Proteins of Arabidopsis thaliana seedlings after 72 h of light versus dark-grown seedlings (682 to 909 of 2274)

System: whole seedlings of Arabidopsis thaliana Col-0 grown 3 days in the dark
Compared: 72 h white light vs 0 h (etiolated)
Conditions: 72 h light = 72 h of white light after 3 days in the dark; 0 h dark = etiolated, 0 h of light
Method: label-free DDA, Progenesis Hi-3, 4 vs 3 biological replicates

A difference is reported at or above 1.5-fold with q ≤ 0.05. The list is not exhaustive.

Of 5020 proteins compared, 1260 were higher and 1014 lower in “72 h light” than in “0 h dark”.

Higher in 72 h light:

| gene | accession | protein | fold | same direction in | q |
| --- | --- | --- | --- | --- | --- |
| AOR | Q9ZUC1 | NADPH-dependent alkenal/one oxidoreductase, chloroplastic | 5.9-fold | 4/4 | 4e-06 |
| At3g15360 | Q9SEU6 | Thioredoxin M4, chloroplastic | 5.9-fold | 4/4 | 1e-05 |
| RPT2 | Q682S0 | Root phototropism protein 2 | 5.8-fold | 4/4 | 0.002 |
| RAF1.2 | Q9SR19 | Rubisco accumulation factor 1.2, chloroplastic | 5.8-fold | 4/4 | 5e-05 |
| PRS1 | Q42581 | Ribose-phosphate pyrophosphokinase 1, chloroplastic | 5.8-fold | 4/4 | 0.004 |
| RPL10 | Q9FY50 | Large ribosomal subunit protein uL10c | 5.8-fold | 4/4 | 3e-05 |
| FBN5 | Q5M755 | Fibrillin-5, chloroplastic | 5.8-fold | 4/4 | 0.0006 |
| At5g65840 | AT5G65840 | Thioredoxin superfamily protein | 5.8-fold | 4/4 | 4e-05 |
| TIC55 | Q9SK50 | Protein TIC 55, chloroplastic | 5.8-fold | 4/4 | 0.01 |
| PAP8 | Q941D3 | Probable plastid-lipid-associated protein 8, chloroplastic | 5.8-fold | 4/4 | 6e-07 |
| At1g74640 | AT1G74640 | Alpha/beta-Hydrolases superfamily protein | 5.7-fold | 4/4 | 7e-05 |
| RPP3A | Q9SVZ6 | Large ribosomal subunit protein P3z | 5.7-fold | 4/4 | 0.04 |
| PDE338 | Q9M9H4 | Protein PIGMENT DEFECTIVE 338, chloroplastic | 5.7-fold | 4/4 | 0.002 |
| PPD1 | O23403 | PsbP domain-containing protein 1, chloroplastic | 5.7-fold | 4/4 | 5e-05 |
| CYP28 | O65220 | Peptidyl-prolyl cis-trans isomerase CYP28, chloroplastic | 5.7-fold | 4/4 | 9e-05 |
| At3g59780 | AT3G59780 | Rhodanese/Cell cycle control phosphatase superfamily protein | 5.6-fold | 4/4 | 6e-07 |
| At1g29660 | Q9C7N5 | GDSL esterase/lipase At1g29660 | 5.6-fold | 4/4 | 6e-07 |
| SECE1 | O23342 | Preprotein translocase subunit SECE1 | 5.6-fold | 4/4 | 7e-06 |
| RPI3 | Q9S726 | Probable ribose-5-phosphate isomerase 3, chloroplastic | 5.6-fold | 4/4 | 2e-06 |
| CHLI1 | P16127 | Magnesium-chelatase subunit ChlI-1, chloroplastic | 5.6-fold | 4/4 | 1e-06 |
| GWD1/GWD2 | Q9SAC6 | Alpha-glucan water dikinase 1, chloroplastic | 5.5-fold | 4/4 | 6e-07 |
| GLDP1 | Q94B78 | Glycine dehydrogenase (decarboxylating) 1, mitochondrial | 5.5-fold | 4/4 | 2e-05 |
| At1g50575 | AT1G50575 | (thale cress) hypothetical protein | 5.5-fold | 4/4 | 0.01 |
| GRXS14 | Q84Y95 | Monothiol glutaredoxin-S14, chloroplastic | 5.5-fold | 4/4 | 0.01 |
| ACR11 | Q9FZ47 | ACT domain-containing protein ACR11 | 5.5-fold | 4/4 | 1e-06 |
| PGMP | Q9SCY0 | Phosphoglucomutase, chloroplastic | 5.5-fold | 4/4 | 5e-06 |
| IGMT4 | Q9LPU8 | Indole glucosinolate O-methyltransferase 4 | 5.5-fold | 4/4 | 2e-05 |
| At2g27680 | AT2G27680 | At2g27680/F15K20.22 | 5.5-fold | 4/4 | 3e-05 |
| RPL3A | Q9SKX4 | Large ribosomal subunit protein uL3c | 5.5-fold | 4/4 | 2e-06 |
| CYP97A3 | Q93VK5 | Protein LUTEIN DEFICIENT 5, chloroplastic | 5.5-fold | 4/4 | 6e-05 |
| ACA10 | Q9SZR1 | Calcium-transporting ATPase 10, plasma membrane-type | 5.4-fold | 4/4 | 0.0006 |
| CHLP | Q9CA67 | Geranylgeranyl diphosphate reductase, chloroplastic | 5.4-fold | 4/4 | 4e-07 |
| At5g45170 | AT5G45170 | Haloacid dehalogenase-like hydrolase (HAD) superfamily protein | 5.4-fold | 4/4 | 2e-05 |
| CLPD | P42762 | Chaperone protein ClpD, chloroplastic | 5.4-fold | 4/4 | 0.0002 |
| VDE1 | Q39249 | Violaxanthin de-epoxidase, chloroplastic | 5.4-fold | 4/4 | 0.003 |
| PCR8 | Q9M815 | Protein PLANT CADMIUM RESISTANCE 8 | 5.4-fold | 4/4 | 0.02 |
| GET3D | Q6DYE4 | ATPase GET3D, chloroplastic | 5.4-fold | 4/4 | 6e-05 |
| At1g33811 | Q8L5Z1 | GDSL esterase/lipase At1g33811 | 5.4-fold | 4/4 | 0.0004 |
| GLO2 | Q9LRS0 | Glycolate oxidase 2 | 5.3-fold | 4/4 | 2e-07 |
| FKBP16-4 | Q9SR70 | Peptidyl-prolyl cis-trans isomerase FKBP16-4, chloroplastic | 5.3-fold | 4/4 | 3e-05 |
| GSTL2 | Q9M2W2 | Glutathione S-transferase L2, chloroplastic | 5.3-fold | 4/4 | 0.0001 |
| UBA2A | Q9LES2 | UBP1-associated protein 2A | 5.3-fold | 4/4 | 0.0003 |
| SCPL8 | Q8RUW5 | Serine carboxypeptidase-like 8 | 5.3-fold | 4/4 | 5e-06 |
| At2g03420 | AT2G03420 | Uncharacterized protein At2g03420 | 5.2-fold | 4/4 | 2e-06 |
| SHM1 | Q9SZJ5 | Serine hydroxymethyltransferase 1, mitochondrial | 5.2-fold | 4/4 | 4e-05 |
| HEME1 | Q93ZB6 | Uroporphyrinogen decarboxylase 1, chloroplastic | 5.2-fold | 4/4 | 2e-06 |
| At1g54500 | AT1G54500 | At1g54500/F20D21_31 | 5.2-fold | 4/4 | 8e-07 |
| FKBP20-2 | Q0WRJ7 | Peptidyl-prolyl cis-trans isomerase FKBP20-2, chloroplastic | 5.2-fold | 4/4 | 4e-06 |
| At3g29185 | AT3G29185 | Uncharacterized protein At3g29185 | 5.2-fold | 4/4 | 6e-05 |
| AT3G63160.1 | AT3G63160.1 |  | 5.2-fold | 4/4 | 1e-06 |
| DEGP2 | O82261 | Protease Do-like 2, chloroplastic | 5.1-fold | 4/4 | 1e-06 |
| IMPL1 | Q94F00 | Phosphatase IMPL1, chloroplastic | 5.1-fold | 4/4 | 0.0002 |
| KIN14A | Q9LX99 | Kinesin-like protein KIN-14A | 5.1-fold | 4/4 | 5e-06 |
| GLN2 | Q43127 | Glutamine synthetase, chloroplastic/mitochondrial | 5.1-fold | 4/4 | 7e-06 |
| F6'H2/F6'H1 | Q9C899 | Feruloyl CoA ortho-hydroxylase 2 | 5-fold | 4/4 | 1e-05 |
| HCF173 | Q8W4D6 | Protein HIGH CHLOROPHYLL FLUORESCENCE PHENOTYPE 173, chloroplastic | 5-fold | 4/4 | 9e-06 |
| ndhJ | P56754 | NAD(P)H-quinone oxidoreductase subunit J, chloroplastic | 5-fold | 4/4 | 0.01 |
| APXT | Q42593 | L-ascorbate peroxidase T, chloroplastic | 5-fold | 4/4 | 2e-06 |
| HSP70-7 | Q9LTX9 | Heat shock 70 kDa protein 7, chloroplastic | 5-fold | 4/4 | 8e-07 |
| At2g37660 | O80934 | Uncharacterized protein At2g37660, chloroplastic | 5-fold | 4/4 | 6e-06 |
| ABCB2 | Q8LPK2 | ABC transporter B family member 2 | 5-fold | 4/4 | 0.0002 |
| At3g12640 | AT3G12640 | RNA binding (RRM/RBD/RNP motifs) family protein | 4.9-fold | 4/4 | 0.01 |
| NIR1 | Q39161 | Ferredoxin--nitrite reductase, chloroplastic | 4.9-fold | 4/4 | 3e-07 |
| TIP41L | Q8VXY4 | TIP41-like protein | 4.9-fold | 4/4 | 0.001 |
| At5g47840 | Q9FIJ7 | Adenylate kinase 2, chloroplastic | 4.9-fold | 4/4 | 0.002 |
| CGLD27 | Q9FN15 | Protein CONSERVED IN THE GREEN LINEAGE AND DIATOMS 27, chloroplastic | 4.9-fold | 4/4 | 0.001 |
| ZDS1 | Q38893 | Zeta-carotene desaturase, chloroplastic/chromoplastic | 4.9-fold | 4/4 | 1e-06 |
| ADG2 | P55229 | Glucose-1-phosphate adenylyltransferase large subunit 1, chloroplastic | 4.9-fold | 4/4 | 6e-06 |
| HP30-2 | Q9FLT9 | Chloroplastic import inner membrane translocase subunit HP30-2 | 4.8-fold | 4/4 | 0.0003 |
| TGG1/TGG2 | P37702 | Myrosinase 1 | 4.8-fold | 4/4 | 2e-06 |
| CRR6 | O82258 | Protein CHLORORESPIRATORY REDUCTION 6, chloroplastic | 4.8-fold | 4/4 | 2e-05 |
| NIA2 | P11035 | Nitrate reductase [NADH] 2 | 4.8-fold | 4/4 | 0.0004 |
| JAL11 | Q5XF82 | Jacalin-related lectin 11 | 4.8-fold | 4/4 | 2e-06 |
| PMD1 | Q9LXR8 | Peroxisomal and mitochondrial division factor 1 | 4.8-fold | 4/4 | 0.001 |
| TL20.3 | Q8H1Q1 | Thylakoid lumenal protein TL20.3, chloroplastic | 4.8-fold | 4/4 | 6e-06 |
| At2g44760 | AT2G44760 | Dihydroorotate dehydrogenase (DUF3598) | 4.8-fold | 4/4 | 0.002 |
| XK1 | Q8L794 | D-ribulose kinase | 4.8-fold | 4/4 | 0.0002 |
| PPD4 | O49292 | PsbP domain-containing protein 4, chloroplastic | 4.8-fold | 4/4 | 6e-07 |
| CYP84A1 | Q42600 | Cytochrome P450 84A1 | 4.8-fold | 4/4 | 0.002 |
| LFNR2 | Q8W493 | Ferredoxin--NADP reductase, leaf isozyme 2, chloroplastic | 4.8-fold | 4/4 | 0.0003 |
| FBA5 | O65581 | Fructose-bisphosphate aldolase 5, cytosolic | 4.8-fold | 4/4 | 0.003 |
| RPL27 | Q9FLN4 | Large ribosomal subunit protein bL27c | 4.8-fold | 4/4 | 0.001 |
| At3g26085 | AT3G26085 | CAAX amino terminal protease family protein | 4.8-fold | 4/4 | 0.01 |
| rps5 | P93014 | Small ribosomal subunit protein uS5c | 4.8-fold | 4/4 | 9e-07 |
| PTAC14 | Q84JF5 | Protein PLASTID TRANSCRIPTIONALLY ACTIVE 14 | 4.7-fold | 4/4 | 0.0002 |
| RPL18 | Q9SX68 | Large ribosomal subunit protein uL18c | 4.7-fold | 4/4 | 2e-06 |
| DJA6 | Q9SJZ7 | Chaperone protein dnaJ A6, chloroplastic | 4.7-fold | 4/4 | 7e-05 |
| CP31A | Q04836 | 31 kDa ribonucleoprotein, chloroplastic | 4.7-fold | 4/4 | 3e-05 |
| At5g35970 | AT5G35970 | AT5G35970 protein | 4.7-fold | 4/4 | 0.002 |
| IF3-2 | O82234 | Translation initiation factor IF3-2, chloroplastic | 4.7-fold | 4/4 | 1e-05 |
| At1g26761 | AT1G26761 | Arabinanase/levansucrase/invertase | 4.7-fold | 4/4 | 0.007 |
| SK2 | Q8GY88 | Shikimate kinase 2, chloroplastic | 4.7-fold | 4/4 | 0.01 |
| FKBP18 | Q9LM71 | Peptidyl-prolyl cis-trans isomerase FKBP18, chloroplastic | 4.7-fold | 4/4 | 0.01 |
| RPS9 | Q9XJ27 | Small ribosomal subunit protein uS9c | 4.7-fold | 4/4 | 0.0004 |
| PHOT2 | P93025 | Phototropin-2 | 4.6-fold | 4/4 | 0.002 |
| At1g04420 | AT1G04420 | Aldo/keto reducatase family protein | 4.6-fold | 4/4 | 0.0005 |
| At4g11175 | O82499 | Translation initiation factor IF-1, chloroplastic | 4.6-fold | 4/4 | 1e-05 |
| RPS16-1 | O65686 | Small ribosomal subunit protein bS16cy | 4.6-fold | 4/4 | 7e-05 |
| ACO4 | Q06588 | 1-aminocyclopropane-1-carboxylate oxidase 4 | 4.6-fold | 4/4 | 2e-06 |
| At5g24460 | AT5G24460 | Uncharacterized protein | 4.6-fold | 4/4 | 0.01 |
| VTE3 | Q9LY74 | 2-methyl-6-phytyl-1,4-hydroquinone methyltransferase, chloroplastic | 4.6-fold | 4/4 | 2e-05 |
| REC2 | F4JKH6 | Protein REDUCED CHLOROPLAST COVERAGE 2 | 4.6-fold | 4/4 | 6e-06 |
| STR4 | Q9M158 | Rhodanese-like domain-containing protein 4, chloroplastic | 4.6-fold | 4/4 | 6e-07 |
| At5g09995 | AT5G09995 | Transmembrane protein | 4.5-fold | 4/4 | 0.006 |
| LESV | Q5EAH9 | Protein LIKE EARLY STARVATION, chloroplastic | 4.5-fold | 4/4 | 0.002 |
| TOM2AH1 | Q9SVU4 | Tetraspanin-20 | 4.5-fold | 4/4 | 0.0009 |
| WDL3 | Q84WL6 | Protein WVD2-like 3 | 4.5-fold | 4/4 | 0.009 |
| PFP-BETA2 | F4JGR5 | Pyrophosphate--fructose 6-phosphate 1-phosphotransferase subunit beta 2 | 4.5-fold | 4/4 | 4e-05 |
| At5g24490 | AT5G24490 | 30S ribosomal protein | 4.5-fold | 4/4 | 2e-05 |
| AT1G19740.1 | AT1G19740.1 |  | 4.5-fold | 4/4 | 0.009 |
| At1g56680 | AT1G56680 | chitinase | 4.5-fold | 4/4 | 0.003 |
| ABC1K1 | Q8RWG1 | Protein ACTIVITY OF BC1 COMPLEX KINASE 1, chloroplastic | 4.5-fold | 4/4 | 0.02 |
| PKP3 | Q93Z53 | Plastidial pyruvate kinase 3, chloroplastic | 4.4-fold | 4/4 | 1e-05 |
| FD2 | P16972 | Ferredoxin-2, chloroplastic | 4.4-fold | 4/4 | 0.02 |

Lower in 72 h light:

| symbol | accession | description | fold | same direction in | q |
| --- | --- | --- | --- | --- | --- |
| TT10 | Q84J37 | Laccase-15 | 2.7-fold | 4/4 | 0.04 |
| AT5G66200.1 | AT5G66200.1 |  | 2.7-fold | 4/4 | 0.008 |
| At1g32160 | AT1G32160 | At1g32160/F3C3_6 | 2.7-fold | 4/4 | 6e-05 |
| CBL2 | Q8LAS7 | Calcineurin B-like protein 2 | 2.7-fold | 4/4 | 0.001 |
| MEBL | Q8LPT3 | Membrane protein of ER body-like protein | 2.7-fold | 4/4 | 8e-05 |
| ECA1 | P92939 | Calcium-transporting ATPase 1, endoplasmic reticulum-type | 2.7-fold | 4/4 | 0.006 |
| ECA4 | Q9XES1 | Calcium-transporting ATPase 4, endoplasmic reticulum-type | 2.7-fold | 4/4 | 0.001 |
| NTR2 | Q39242 | Thioredoxin reductase 2 | 2.7-fold | 4/4 | 0.001 |
| OBAP2A | Q941A4 | Oil body-associated protein 2A | 2.7-fold | 4/4 | 1e-05 |
| WAT1 | Q94AP3 | Protein WALLS ARE THIN 1 | 2.7-fold | 4/4 | 0.02 |
| NAGLU | Q9FNA3 | Alpha-N-acetylglucosaminidase | 2.7-fold | 4/4 | 0.0004 |
| PFP-BETA1 | Q8W4M5 | Pyrophosphate--fructose 6-phosphate 1-phosphotransferase subunit beta 1 | 2.7-fold | 4/4 | 7e-05 |
| At2g33590 | AT2G33590 | CRL1 | 2.7-fold | 4/4 | 0.003 |
| FOLB3 | Q6GKX5 | Probable dihydroneopterin aldolase 3 | 2.7-fold | 4/4 | 0.003 |
| RRP6L2 | A9LLI7 | Protein RRP6-like 2 | 2.6-fold | 4/4 | 0.01 |
| At2g46780 | AT2G46780 | RRM domain-containing protein | 2.6-fold | 4/4 | 0.005 |
| EM1 | Q07187 | Em-like protein GEA1 | 2.6-fold | 4/4 | 0.03 |
| CYP71B2 | O65788 | Cytochrome P450 71B2 | 2.6-fold | 4/4 | 0.001 |
| At1g31850 | Q9C6S7 | Probable methyltransferase PMT20 | 2.6-fold | 4/4 | 0.005 |
| RHM2 | Q9LPG6 | Trifunctional UDP-glucose 4,6-dehydratase/UDP-4-keto-6-deoxy-D-glucose 3,5-epimerase/UDP-4-keto-L-rhamnose-reductase RHM2 | 2.6-fold | 4/4 | 0.0009 |
| RFS2 | Q94A08 | Probable galactinol--sucrose galactosyltransferase 2 | 2.6-fold | 4/4 | 0.005 |
| AT3G49800.1 | AT3G49800.1 |  | 2.6-fold | 4/4 | 0.001 |
| GCP1 | Q94B08 | Germination-specific cysteine protease 1 | 2.6-fold | 4/4 | 0.0005 |
| SNAP33 | Q9S7P9 | SNAP25 homologous protein SNAP33 | 2.6-fold | 4/4 | 0.01 |
| At5g27410 | Q9ASR4 | Branched-chain-amino-acid aminotransferase-like protein 2 | 2.6-fold | 4/4 | 0.0001 |
| At3g16190 | Q93Z51 | Probable inactive nicotinamidase At3g16190 | 2.6-fold | 4/4 | 0.0001 |
| At3g60450 | AT3G60450 | Phosphoglycerate mutase family protein | 2.6-fold | 4/4 | 5e-05 |
| CBSCBSPB1 | Q9FMV3 | CBS domain-containing protein CBSCBSPB1 | 2.6-fold | 4/4 | 0.005 |
| SYP43 | Q9SUJ1 | Syntaxin-43 | 2.6-fold | 4/4 | 0.02 |
| At1g27530 | Q9SXC8 | Ubiquitin-fold modifier-conjugating enzyme 1 | 2.6-fold | 4/4 | 0.0003 |
| ECH2 | Q8VYI3 | Enoyl-CoA hydratase 2, peroxisomal | 2.6-fold | 4/4 | 0.0003 |
| CESA2/CESA6 | O48947 | Cellulose synthase A catalytic subunit 2 [UDP-forming] | 2.6-fold | 4/4 | 0.02 |
| PTI13 | B9DFG5 | PTI1-like tyrosine-protein kinase 3 | 2.6-fold | 4/4 | 0.03 |
| At5g12940 | AT5G12940 | Leucine-rich repeat-containing N-terminal plant-type domain-containing protein | 2.6-fold | 4/4 | 5e-05 |
| At1g42480 | AT1G42480 | TLR4 regulator/MIR-interacting MSAP protein | 2.5-fold | 4/4 | 0.02 |
| ECHIA | Q6NL24 | Probable enoyl-CoA hydratase 1, peroxisomal | 2.5-fold | 4/4 | 7e-05 |
| CATHB3 | Q94K85 | Cathepsin B-like protease 3 | 2.5-fold | 4/4 | 9e-05 |
| MOR1 | Q94FN2 | Protein MOR1 | 2.5-fold | 4/4 | 0.0009 |
| GIP1L | A4FVR1 | GBF-interacting protein 1-like | 2.5-fold | 4/4 | 0.01 |
| AUG7 | Q0WTP1 | AUGMIN subunit 7 | 2.5-fold | 4/4 | 0.002 |
| MSD2 | Q9LYK8 | Superoxide dismutase [Mn] 2, mitochondrial | 2.5-fold | 4/4 | 4e-05 |
| SYN4/SYN3 | Q8W1Y0 | Sister chromatid cohesion 1 protein 4 | 2.5-fold | 4/4 | 0.005 |
| ENT1 | Q8VXY7 | Equilibrative nucleotide transporter 1 | 2.5-fold | 4/4 | 1e-05 |
| TENA_E | Q9ASY9 | Bifunctional TENA-E protein | 2.5-fold | 4/4 | 0.02 |
| At4g38890 | Q9T0J6 | tRNA-dihydrouridine(47) synthase [NAD(P)(+)]-like | 2.5-fold | 4/4 | 0.0009 |
| At3g57320 | AT3G57320 | Threonine-tRNA ligase 2 | 2.5-fold | 4/4 | 0.03 |
| At5g10830 | AT5G10830 | (thale cress) hypothetical protein | 2.5-fold | 4/4 | 0.002 |
| MSSP1 | Q96290 | Monosaccharide-sensing protein 1 | 2.5-fold | 4/4 | 8e-05 |
| At4g08520 | Q8H1F4 | Coatomer subunit zeta-3 | 2.5-fold | 4/4 | 2e-05 |
| RABA5C/RABA5B | P28187 | Ras-related protein RABA5c | 2.5-fold | 4/4 | 0.0006 |
| SRP9 | Q9SMU7 | Signal recognition particle 9 kDa protein | 2.5-fold | 4/4 | 0.02 |
| CYP51G1 | Q9SAA9 | Sterol 14-demethylase | 2.5-fold | 4/4 | 0.0007 |
| AT1G06850.1 | AT1G06850.1 |  | 2.5-fold | 4/4 | 0.02 |
| AGAL2 | Q8RX86 | Alpha-galactosidase 2 | 2.5-fold | 4/4 | 0.0001 |
| RFC1 | Q9C587 | Replication factor C subunit 1 | 2.5-fold | 4/4 | 0.02 |
| AT5G14030.1 | AT5G14030.1 |  | 2.5-fold | 4/4 | 4e-05 |
| P4H4 | Q8LAN3 | Probable prolyl 4-hydroxylase 4 | 2.5-fold | 4/4 | 0.002 |
| PEX22 | Q9LSX7 | Peroxisome biogenesis protein 22 | 2.5-fold | 4/4 | 0.0002 |
| RPS21C | Q3E902 | Small ribosomal subunit protein eS21y | 2.5-fold | 4/4 | 0.0007 |
| AT5G08450.1 | AT5G08450.1 |  | 2.5-fold | 4/4 | 0.004 |
| At2g20940 | AT2G20940 | DUF1279 domain-containing protein | 2.5-fold | 4/4 | 0.03 |
| At1g55890 | Q9LG23 | Small ribosomal subunit protein mS78 (rPPR3a) | 2.5-fold | 4/4 | 0.001 |
| At1g47970 | AT1G47970 | At1g47970 | 2.5-fold | 4/4 | 0.0008 |
| At3g03340 | AT3G03340 | Uncharacterized protein At3g03340 | 2.5-fold | 4/4 | 0.003 |
| DCI1 | Q9FHR8 | Delta(3,5)-Delta(2,4)-dienoyl-CoA isomerase, peroxisomal | 2.5-fold | 4/4 | 0.004 |
| RTNLB1 | Q9SUR3 | Reticulon-like protein B1 | 2.5-fold | 4/4 | 2e-05 |
| At5g61910 | AT5G61910 | DCD (Development and Cell Death) domain protein | 2.4-fold | 4/4 | 0.005 |
| At1g16730 | AT1G16730 | Uncharacterized protein At1g16730 | 2.4-fold | 4/4 | 0.001 |
| MPC4 | O49636 | Mitochondrial pyruvate carrier 4 | 2.4-fold | 4/4 | 0.0008 |
| ACCT1 | Q9FIK7 | Acetyl-CoA acetyltransferase 1 | 2.4-fold | 4/4 | 0.02 |
| URT1 | O64642 | UTP:RNA uridylyltransferase 1 | 2.4-fold | 4/4 | 0.03 |
| TMN12 | F4JRE0 | Transmembrane 9 superfamily member 12 | 2.4-fold | 4/4 | 9e-05 |
| SRK2G/SRK2H | P43292 | Serine/threonine-protein kinase SRK2G | 2.4-fold | 4/4 | 0.0004 |
| SEC15B | F4JHH5 | Exocyst complex component SEC15B | 2.4-fold | 4/4 | 0.05 |
| PIMT1 | Q42539 | Protein-L-isoaspartate O-methyltransferase 1 | 2.4-fold | 4/4 | 5e-05 |
| JAR1 | Q9SKE2 | Jasmonoyl--L-amino acid synthetase JAR1 | 2.4-fold | 4/4 | 0.05 |
| KIN7C/KIN7L | Q8W5R6 | Kinesin-like protein KIN-7C, mitochondrial | 2.4-fold | 4/4 | 0.01 |
| At3g03320 | AT3G03320 | ASCH domain-containing protein | 2.4-fold | 4/4 | 0.0002 |
| HSP17.4A/HSP17.6B | P19036 | 17.4 kDa class I heat shock protein | 2.4-fold | 4/4 | 0.04 |
| NUDT1 | Q9CA40 | Nudix hydrolase 1 | 2.4-fold | 4/4 | 8e-05 |
| APA1 | O65390 | Aspartic proteinase A1 | 2.4-fold | 4/4 | 0.0002 |
| At4g18070 | AT4G18070 | AT4G18070 protein | 2.4-fold | 4/4 | 0.003 |
| PAP15 | Q9SFU3 | Purple acid phosphatase 15 | 2.4-fold | 4/4 | 0.02 |
| FLR1 | Q9LH52 | Leucine-rich repeat protein FLOR 1 | 2.4-fold | 4/4 | 0.007 |
| At5g27430 | Q53YF3 | Signal peptidase complex subunit 3B | 2.4-fold | 4/4 | 0.03 |
| LUG | Q9FUY2 | Transcriptional corepressor LEUNIG | 2.4-fold | 4/4 | 0.0008 |
| PER64 | Q43872 | Peroxidase 64 | 2.4-fold | 4/4 | 0.001 |
| NET2D | F4IJK1 | Protein NETWORKED 2D | 2.4-fold | 4/4 | 0.001 |
| AT3G22950.1 | AT3G22950.1 |  | 2.4-fold | 4/4 | 0.004 |
| RH8 | Q8RXK6 | DEAD-box ATP-dependent RNA helicase 8 | 2.4-fold | 4/4 | 0.0004 |
| AT5G17070.1 | AT5G17070.1 |  | 2.4-fold | 4/4 | 0.0005 |
| SBTI1.1 | Q84WS0 | Subtilisin-like protease SBT1.1 | 2.4-fold | 4/4 | 0.0007 |
| NUP214 | F4I1T7 | Nuclear pore complex protein NUP214 | 2.4-fold | 4/4 | 0.006 |
| At1g13730 | AT1G13730 | At1g13730 | 2.4-fold | 4/4 | 0.03 |
| PUX11 | Q9ZW74 | Plant UBX domain-containing protein 11 | 2.4-fold | 4/4 | 0.006 |
| At3g16850 | AT3G16850 | Pectin lyase-like superfamily protein | 2.4-fold | 4/4 | 7e-05 |
| OBAP2C | Q9C7N3 | Oil body-associated protein 2C | 2.4-fold | 4/4 | 0.0002 |
| ELF5A-3 | Q9C505 | Eukaryotic translation initiation factor 5A-3 | 2.4-fold | 4/4 | 2e-05 |
| UGT72D1 | Q9ZU72 | UDP-glycosyltransferase 72D1 | 2.4-fold | 4/4 | 0.0008 |
| ICDH | Q9SLK0 | Peroxisomal isocitrate dehydrogenase [NADP] | 2.4-fold | 4/4 | 0.001 |
| TOM20-4 | P82805 | Mitochondrial import receptor subunit TOM20-4 | 2.3-fold | 4/4 | 0.009 |
| At5g41770 | AT5G41770 | Crooked neck protein, putative / cell cycle protein | 2.3-fold | 4/4 | 0.01 |
| GRXC1 | Q8L8T2 | Glutaredoxin-C1 | 2.3-fold | 4/4 | 4e-05 |
| At5g42770 | AT5G42770 | (thale cress) hypothetical protein | 2.3-fold | 4/4 | 0.004 |
| At1g71950 | AT1G71950 | Inhibitor I9 domain-containing protein | 2.3-fold | 4/4 | 0.003 |
| ASE1 | Q9SI61 | Amidophosphoribosyltransferase 1, chloroplastic | 2.3-fold | 4/4 | 0.01 |
| PME25 | Q94CB1 | Probable pectinesterase/pectinesterase inhibitor 25 | 2.3-fold | 4/4 | 0.01 |
| At4g29120 | Q9SZE1 | Probable 3-hydroxyisobutyrate dehydrogenase-like 1, mitochondrial | 2.3-fold | 4/4 | 0.03 |
| PSL4 | Q9FM96 | Glucosidase 2 subunit beta | 2.3-fold | 4/4 | 0.005 |
| At5g45670 | Q9FK75 | GDSL esterase/lipase At5g45670 | 2.3-fold | 4/4 | 0.001 |
| At3g13160 | Q9LK57 | Small ribosomal subunit protein mS79 (rPPR3b) | 2.3-fold | 4/4 | 0.004 |
| At3g07680 | Q9S7M9 | Transmembrane emp24 domain-containing protein p24beta2 | 2.3-fold | 4/4 | 0.002 |
| At1g53070 | Q9LNN2 | Lectin-like protein At1g53070 | 2.3-fold | 4/4 | 0.0002 |
| AT1G03110.1 | AT1G03110.1 |  | 2.3-fold | 4/4 | 0.005 |